# Culture medium of Cobetia sp. OBi1 after one hour on homarine versus glucose

Glucose-grown Cobetia sp. OBi1 cells were moved for one hour into seawater medium with homarine as the only added carbon source and no added ammonium, or into glucose medium with ammonium. The cell-free medium was then concentrated by cation-exchange extraction and analysed by targeted HILIC mass spectrometry. Homarine degradation is proposed to produce N-methylglutamate and then glutamate.

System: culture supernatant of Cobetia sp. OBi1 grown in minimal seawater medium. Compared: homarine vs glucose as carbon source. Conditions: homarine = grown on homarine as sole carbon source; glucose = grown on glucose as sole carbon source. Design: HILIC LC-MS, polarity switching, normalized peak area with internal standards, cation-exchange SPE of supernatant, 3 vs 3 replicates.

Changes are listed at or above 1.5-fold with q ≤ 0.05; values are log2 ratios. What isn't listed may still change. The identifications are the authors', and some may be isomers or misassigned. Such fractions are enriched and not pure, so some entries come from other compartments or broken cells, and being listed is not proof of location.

Of 5 compounds compared, 2 were higher and 2 lower in “homarine” than in “glucose”.

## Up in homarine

| Name | Log2 fold change | q |
| --- | --- | --- |
| Homarine | +14.4 | 4e-05 |
| N-Methylglutamic acid | +6.8 | 6e-05 |

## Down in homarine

| Compound | Log2 fold change | q |
| --- | --- | --- |
| Glutamine | -3.0 | 0.001 |
| Glutamic acid | -1.3 | 0.0005 |

Most of the homarine signal is substrate still left in the medium. The 111-fold rise in N-methylglutamate shows that this intermediate is also released from the cells. Glutamine and glutamate are lower in the medium, which may also reflect the absence of added ammonium in the homarine condition.